Toxoplasma gondii TGGT1_301440 calcium-dependent protein kinase CDPK1

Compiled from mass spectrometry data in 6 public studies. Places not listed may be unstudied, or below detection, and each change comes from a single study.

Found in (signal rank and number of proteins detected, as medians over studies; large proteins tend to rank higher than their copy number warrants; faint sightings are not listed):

- cultured cells | #68 of 2600 (1 study)
- tachyzoites | #130 of 4400 (3 studies, 75 to 140)

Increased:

- cultured human cells; Toxoplasma gondii infection vs uninfected: quantified only in infected (n=6)

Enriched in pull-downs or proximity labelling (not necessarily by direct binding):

- anti-HA immunoprecipitations from Toxoplasma gondii tachyzoites; SDHB-HA pull-down vs QCR2-HA pull-down: 2.8-fold (n=4)